# OsJ_00688 Fe2OG dioxygenase domain-containing protein, Oryza sativa

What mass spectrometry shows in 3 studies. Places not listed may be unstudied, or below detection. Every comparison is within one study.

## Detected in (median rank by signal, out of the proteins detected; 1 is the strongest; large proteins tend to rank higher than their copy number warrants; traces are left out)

* seed — rank 2200 of 6000 (1 study)
* leaf — rank 4400 of 7800 (3 studies, 3600 to 5400)

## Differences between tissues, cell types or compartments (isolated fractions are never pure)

* seed vs leaf — Oryza sativa — 3.5x higher (n=3)